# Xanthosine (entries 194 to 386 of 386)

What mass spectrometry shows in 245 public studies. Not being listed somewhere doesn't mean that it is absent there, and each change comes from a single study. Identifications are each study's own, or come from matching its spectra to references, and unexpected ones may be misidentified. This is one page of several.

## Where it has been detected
- macrophages (Mus musculus) [1 study]
- tumor-associated myeloid cells (Mus musculus) [1 study]
- cecal contents (Mus musculus with Eggerthella lenta) [1 study]
- large intestine contents (Mus musculus) [1 study]
- large intestine contents (Mus musculus with Eggerthella lenta) [1 study]
- small intestine contents (Mus musculus) [1 study]
- small intestine contents (Mus musculus with Eggerthella lenta) [1 study]
- choroid plexus (Mus musculus) [1 study]
- dorsal root ganglion (Mus musculus) [1 study]
- cultured kidney cells (Mus musculus) [1 study]
- MEL cells (Mus musculus) [1 study]
- small intestine (Mus musculus) [1 study]
- embryonic liver (Mus musculus) [1 study]
- embryonic cerebrospinal fluid (Mus musculus) [1 study]
- colon mucosa (Mus musculus) [1 study]
- bladder (Mus musculus) [1 study]
- thymus (Mus musculus) [1 study]
- stomach contents (Mus musculus) [1 study]
- proximal small intestine contents (Mus musculus) [1 study]
- mid small intestine contents (Mus musculus) [1 study]
- distal small intestine contents (Mus musculus) [1 study]
- white adipose tissue (Mus musculus) [1 study]
- cerebral cortex (Mus musculus) [1 study]
- CD4+ T cells (Mus musculus) [1 study]
- astrocytes (Mus musculus) [1 study]
- small cell lung cancer cells (Mus musculus) [1 study]
- cortex (Mus musculus) [1 study]
- hippocampus (Mus musculus) [1 study]
- colon (Mus musculus) [1 study]
- edible part (Musa acuminata) [1 study]
- edible part (Ocimum basilicum) [1 study]
- rumen fluid (Ovis aries) [1 study]
- edible part (Phaseolus vulgaris) [1 study]
- fruit (Phoenix dactylifera) [1 study]
- infected red blood cells (Plasmodium falciparum) [1 study]
- cultured cells (Porphyromonas gingivalis) [1 study]
- fruit (Prunus armeniaca) [1 study]
- edible part (Prunus persica) [1 study]
- duodenum (Rattus norvegicus) [1 study]
- ileum (Rattus norvegicus) [1 study]
- amniotic fluid (Rattus norvegicus) [1 study]
- cortex (Rattus norvegicus) [1 study]
- hypothalamus (Rattus norvegicus) [1 study]
- kidney (Rattus norvegicus) [1 study]
- adrenal gland (Rattus norvegicus) [1 study]
- colon (Rattus norvegicus) [1 study]
- spleen (Rattus norvegicus) [1 study]
- ovary (Rattus norvegicus) [1 study]
- lung (Rattus norvegicus) [1 study]
- small intestine (Rattus norvegicus) [1 study]
- brown adipose tissue (Rattus norvegicus) [1 study]
- white adipose tissue (Rattus norvegicus) [1 study]
- adult female worms (Schistosoma mansoni) [1 study]
- edible part (Solanum lycopersicum) [1 study]
- edible part (Solanum tuberosum) [1 study]
- edible part (Spinacia oleracea) [1 study]
- cultured cells (Streptococcus gordonii) [1 study]
- cultured cells (Streptococcus mutans) [1 study]
- cultured cells (Streptococcus oralis) [1 study]
- blood plasma (Tamiasciurus hudsonicus) [1 study]
- cultured cells (Toxoplasma gondii) [1 study]
- tadpole (Xenopus tropicalis) [1 study]
- whole tadpole (Xenopus tropicalis) [1 study]
- edible part (Zea mays) [1 study]
- small intestine contents (microbial community with Mus musculus) [1 study]
- cecal contents (microbial community with Mus musculus) [1 study]
- feces (microbial community with Canis lupus familiaris) [1 study]
- lake water column (microbial community) [1 study]

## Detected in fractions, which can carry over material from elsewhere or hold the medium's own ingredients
- cultured cells, culture medium (Acutalibacter muris) [1 study]
- cultured cells, culture medium (Akkermansia muciniphila) [1 study]
- cultured cells, culture medium (Bacteroides caecimuris) [1 study]
- cultured cells, culture medium (Blautia coccoides) [1 study]
- cultured cells, culture medium (Escherichia coli) [1 study]
- cultured cells, culture medium (Flavonifractor plautii) [1 study]
- BeWo cells, culture medium (Homo sapiens) [1 study]
- HT-29 cells, culture medium (Homo sapiens) [1 study]
- Caco-2 cells, culture medium (Homo sapiens) [1 study]
- cardiac fibroblasts, culture medium (Homo sapiens) [1 study]
- BT-474 cells, culture medium (Homo sapiens) [1 study]
- culture medium (Homo sapiens) [1 study]
- erythrocyte culture medium, culture medium (Homo sapiens) [1 study]
- erythrocyte culture medium, culture medium (Homo sapiens with Babesia divergens) [1 study]
- cultured cells, culture medium (Muribaculum intestinale) [1 study]
- heart interstitial fluid, interstitial fluid (Mus musculus) [1 study]
- kidney interstitial fluid, interstitial fluid (Mus musculus) [1 study]
- liver interstitial fluid, interstitial fluid (Mus musculus) [1 study]
- lung interstitial fluid, interstitial fluid (Mus musculus) [1 study]
- cultured cells, culture medium (Turicimonas muris) [1 study]
- cultured cells, culture medium (Veillonella parvula) [1 study]
- reactor water, culture medium (microbial community) [1 study]

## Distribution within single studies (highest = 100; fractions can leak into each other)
- Canis lupus familiaris: duodenum 100, ileum 43, colon 17, rectum 12
- Mus musculus: kidney 100, liver 10, heart 6, lung 3
- Mus musculus: kidney interstitial fluid interstitial fluid 100, liver interstitial fluid interstitial fluid 84, heart interstitial fluid interstitial fluid 24, lung interstitial fluid interstitial fluid 18

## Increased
- human A549 lung cancer cells with doxycycline-inducible NRF2 shRNA and shRNA-resistant full-length NRF2; doxycycline (endogenous NRF2 knockdown, full-length NRF2 rescue) vs no doxycycline: 1.9× (n=4)
- plasma of young adult volunteers; immediately after 90-minute run vs before run: 1.8× (n=19)
- plasma of young adult volunteers; 60 min after 90-minute run vs before run: 1.6× (n=19)
- blood plasma of adult humans; lung adenocarcinoma vs healthy controls: 1.9× (n=31)
- blood plasma of adult humans; lung squamous cell carcinoma vs healthy controls: 1.7× (n=31)
- serum of adult male C57BL/6J mice; carbon dioxide euthanasia vs cervical dislocation: 2.8× (n=7)
- serum of C57BL/6J mice bearing orthotopic PDAC tumors; metronidazole vs untreated: 2.1× (n=5)
- serum of 12-week-old mice; SPF microbiota colonization vs germ-free: 2.6× (n=6)
- cecal contents of adult C57BL/6 mice; streptomycin treatment vs untreated: 3.5× (n=4)
- cecal contents of 129S1/SvImJ mice; vancomycin vs placebo, both on high-fat diet: 2.6× (n=4)
- cecal contents of C57BL/6J mice; vancomycin vs placebo, both on high-fat diet: 3.5× (n=4)
- cecal content of cefoperazone-treated adult C57BL/6 mice; 30 h after C. difficile challenge vs before challenge: 4.5× (n=7)
- met6 knockout Saccharomyces cerevisiae CEN.PK cells; 4 h methionine removal vs 0 h (methionine-supplemented): 10× (n=3)
- met6 knockout Saccharomyces cerevisiae CEN.PK cells; 15 h methionine removal vs 0 h (methionine-supplemented): 4.6× (n=3)
- SAM1 SAM2 double-knockout Saccharomyces cerevisiae cells (CEN.PK); 6 h after SAM withdrawal vs 0 h: 1.7× (n=3)
- anaerobic liquid cultures of Fusobacterium nucleatum (cells and medium); 48 h vs 6 h of growth in Mega medium: 2× (n=3)
- feces of adult male C57BL/6 mice; specific pathogen free microbiota vs germ-free: 4.2× (n=6)
- human HCT-116 colorectal cancer cells, aqueous-phase metabolite extract; anoxia (0.1% O2) vs normoxia (21% O2): 1.8× (n=10)
- human HCT-116 colorectal cancer cells; paclitaxel (24 h) vs untreated: 1.7× (n=4)
- heads of adult Drosophila melanogaster; glial Ak1 knockdown vs control: 1.9× (n=3)
- heart of female C57BL/6NCrl mice; 24-month-old vs 3-month-old: 1.9× (n=7)
- magnetically purified Plasmodium falciparum 3D7-infected red blood cells; atovaquone (10x IC50, 2.5 h) vs no drug: 1.6× (n=3)
- human K562 cells; 1000 nM methotrexate (24 h) vs vehicle: 1.6× (n=10)
- kidneys of newborn (P0) mice; prenatal rapamycin vs vehicle in Tsc1 knockout: 1.7× (n=5)
- human adjacent normal kidney tissue from patients with clear cell renal cell carcinoma; warm ischaemia (10-60 min) after resection vs intraoperative in vivo sampling: 5.7× (n=5)
- whole 5 dpf zebrafish larvae (pools of 10); CID661578 (10 µM, 24 h) vs DMSO: 4.1× (n=6)
- left ventricular myocardium of human hearts; ischemic cardiomyopathy vs donor, males: 3× (n=7)
- liver of adult mice; intermittent fasting vs ad libitum feeding, in Tbx3 knockout mice: 1.9× (n=3)
- liver of female C57BL/6NCrl mice; 24-month-old vs 3-month-old: 1.9× (n=7)
- mouse erythroleukemia (MEL) cells; inosine vs vehicle, both in 2,000 nM folic acid: 2.1× (n=3)
- mouse erythroleukemia (MEL) cells; inosine vs vehicle, both in 100 nM folic acid: 1.8× (n=3)
- mother bulbs of field-grown Corydalis yanhusuo; maturity period vs expansion period: 2.1× (n=3)
- human A+ erythrocyte cultures (pellets); Babesia divergens infection vs uninfected: 3.4× (n=3)
- uterine fluid of Holstein dairy cows; cows with metritis vs matched cows without metritis, on the day of metritis diagnosis: 2.1× (n=52)
- whole stage 41 Xenopus tropicalis tadpoles; human IMPDH2 S160del overexpression vs uninjected: 2.7× (n=5)
- whole stage 41 Xenopus tropicalis tadpoles; human IMPDH2 S160del vs wild-type human IMPDH2 overexpression: 3.2× (n=5)

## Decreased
- EDTA blood plasma of 10-month-old male db/db mice; night (ZT17) vs day (ZT5) in db/db mice: 4.7× (n=3)
- plasma of female NZO/HILtJ mice; Plasmodium chabaudi infection vs uninfected: 2.7× (n=10)
- serum of adult male C57BL/6J mice; continuous isoflurane anesthesia vs cervical dislocation: 34× (n=7)
- serum of adult male C57BL/6J mice; ketamine anesthesia vs cervical dislocation: 16× (n=7)
- serum of adult male C57BL/6J mice; pentobarbital anesthesia vs cervical dislocation: 15× (n=7)
- serum of adult male Swiss Webster mice; conventional microbiota vs germ-free: 5.2× (n=3)
- serum of male C57BL/6 STAM-model mice at 7 weeks of age; STZ plus high-fat diet (STAM) vs control at 7 weeks of age: 3.2× (n=5)
- serum of male C57BL/6 STAM-model mice at 10 weeks of age; STZ plus high-fat diet (STAM) vs control at 10 weeks of age: 2.1× (n=5)
- human BT-474 breast cancer cells (intracellular metabolites); 1 uM Fasnall vs untreated: 2.2× (n=3)
- human BT-474 breast cancer cells (intracellular metabolites); 5 uM Fasnall vs untreated: 1.8× (n=3)
- human BT-549 breast cancer cells; compound Q2 (48 h) vs control: 2.4× (n=6)
- cecal contents of 129S1/SvImJ mice; high-fat diet (placebo water) vs chow diet: 15× (n=4)
- cecal contents of 129S6/SvEvTac mice; high-fat diet (placebo water) vs chow diet: 4.7× (n=4)
- cecal contents of C57BL/6J mice; high-fat diet (placebo water) vs chow diet: 45× (n=3)
- cecum content of 12-week-old mice; simplified microbiota colonization vs germ-free: 3× (n=8)
- cecal contents of germ-free BALB/c mice; fiber-rich vs fiber-free diet, both germ-free: 2× (n=4)
- cecal contents of BALB/c mice colonized with a 14-member synthetic human gut microbiota vs cecal contents of germ-free BALB/c mice; 14SM colonization vs germ-free, both on fiber-free diet: 5.2× (n=4)
- cecal contents of BALB/c mice colonized with a 14-member synthetic human gut microbiota vs cecal contents of germ-free BALB/c mice; 14SM colonization vs germ-free, both on fiber-rich diet: 1.8× (n=4)
- culture supernatant of Clostridium innocuum grown anaerobically in modified BHI broth vs uninoculated modified BHI broth processed like culture supernatants; Clostridium innocuum culture vs uninoculated medium: 23× (n=4)
- culture supernatant of Enterococcus faecalis grown anaerobically in modified BHI broth vs uninoculated modified BHI broth processed like culture supernatants; Enterococcus faecalis culture vs uninoculated medium: 18× (n=4)
- culture supernatant of Bifidobacterium animalis grown anaerobically in modified BHI broth vs uninoculated modified BHI broth processed like culture supernatants; Bifidobacterium animalis culture vs uninoculated medium: 280× (n=4)
- culture supernatant of Flavonifractor plautii grown anaerobically in modified BHI broth vs uninoculated modified BHI broth processed like culture supernatants; Flavonifractor plautii culture vs uninoculated medium: 9.8× (n=4)
- culture supernatant of Enterocloster clostridioformis grown anaerobically in modified BHI broth vs uninoculated modified BHI broth processed like culture supernatants; Enterocloster clostridioformis culture vs uninoculated medium: 25× (n=4)
- SAM1 SAM2 double-knockout Saccharomyces cerevisiae cells (CEN.PK); 2 h after SAM withdrawal vs 0 h: 2.3× (n=3)
- L4-L5 dorsal root ganglia of adult mice injected with AAV9-Pirt; PP2Cm conditional knockout vs control: 2.4× (n=6)
- feces of germ-free C57BL/6 mice; Bacteroides acidifaciens colonization vs germ-free: 3.7× (n=4)
- feces of germ-free C57BL/6 mice; Clostridia consortium colonization vs germ-free: 2× (n=4)
- feces of germ-free C57BL/6 mice; Escherichia coli colonization vs germ-free: 7.3× (n=3)
- feces of infants and young children; age 2 months vs birth: 3.5× (n=40)
- feces of adult male C57BL/6 mice; Altered Schaedler flora colonization vs germ-free: 6.8× (n=6)
- cultured human fibroblasts from patients; 5 days low serum vs standard culture, patient fibroblasts: 13× (n=7)
- cultured human fibroblasts from patients; 5 days low serum vs standard culture, control fibroblasts: 18× (n=7)
- fruit of apricot cultivar Chuanzhihong stored at 25 °C; 8 days vs 0 days of storage, water control: 2.6× (n=3)
- heart of adult male C57BL/6J mice; continuous isoflurane anesthesia vs cervical dislocation: 14× (n=8)
- heart of adult male C57BL/6J mice; ketamine anesthesia vs cervical dislocation: 6.3× (n=8)
- heart of adult male C57BL/6J mice; pentobarbital anesthesia vs cervical dislocation: 6.5× (n=8)
- magnetically purified Plasmodium falciparum 3D7-infected red blood cells; AZD0156 (10x IC50, 2.5 h) vs no drug: 1.8× (n=3)
- MACS-purified trophozoite-stage Plasmodium falciparum Dd2 infected red blood cells; atovaquone (10x IC50, 2.5 h) vs no drug: 1.6× (n=3)
- MACS-purified Plasmodium falciparum 3D7 infected human red blood cells at about 24 h post-invasion; chloroquine vs DMSO control: 2.2× (n=9)
- kidney of female C57BL/6NCrl mice; 24-month-old vs 3-month-old: 1.5× (n=7)
- liver of adult male C57BL/6J mice; CDAHFD for 1 week vs standard chow diet: 2.9× (n=6)
- liver of adult male C57BL/6J mice; CDAHFD for 4 weeks vs standard chow diet: 3.3× (n=6)
- liver of adult male C57BL/6J mice; CDAHFD for 8 weeks vs standard chow diet: 3.4× (n=6)
- liver of adult male C57BL/6J mice; CDAHFD for 12 weeks vs standard chow diet: 4.1× (n=6)
- liver of adult male C57BL/6J mice; continuous isoflurane anesthesia vs cervical dislocation: 36× (n=8)
- liver of adult male C57BL/6J mice; ketamine anesthesia vs cervical dislocation: 9.6× (n=8)
- liver of adult male C57BL/6J mice; pentobarbital anesthesia vs cervical dislocation: 57× (n=8)
- liver of 1-year-old rats; human amylin transgenic (HIP) vs wild type: 10× (n=10)
- liver of adult female BALB/c mice; 4T1 breast cancer (14 days) vs sham, in wild type: 1.9× (n=5)
- liver of adult male C57BL/6J mice; CSF1-Fc vs saline, both fed: 3.3× (n=4)
- liver of adult male C57BL/6J mice; CSF1-Fc vs saline, both after 24 h fast: 2.8× (n=4)
- lung tissue of adult male C57BL/6J mice; ozone vs air, both on control water: 4.3× (n=8)
- mouse erythroleukemia (MEL) cells in culture; 100 nM folic acid for 8 days vs 2,000 nM folic acid: 2.2× (n=3)
- primary human pulmonary artery smooth muscle cells grown in culture; idiopathic pulmonary arterial hypertension vs control: 5.1× (n=5)
- whole pupae of the alfalfa leafcutting bee Megachile rotundata; melanized pupae vs red-eye pupae: 3.7× (n=20)
- spleen of mice; cecal ligation and puncture vs sham, both given vehicle: 2.4× (n=3)
- cultured human tumor cells; ginsenosides (0.25 mg/mL, 12 h) vs untreated: 2.5× (n=6)
- urine of adult male Swiss Webster mice; conventional microbiota vs germ-free: 6.7× (n=3)

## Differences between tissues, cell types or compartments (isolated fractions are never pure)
- Mus musculus; kidney vs liver: 9.9× lower (n=3)
- Mus musculus; kidney vs heart: 12× higher (n=8)
- Mus musculus interstitial fluid; kidney vs heart interstitial fluid: 3.1× higher (n=8)
- Mus musculus; liver vs kidney: 10× higher (n=3)
- Mus musculus interstitial fluid; liver vs heart interstitial fluid: 2.7× higher (n=8)
- Corydalis yanhusuo; son bulb vs mother bulb, expansion period: 1.5× higher (n=3)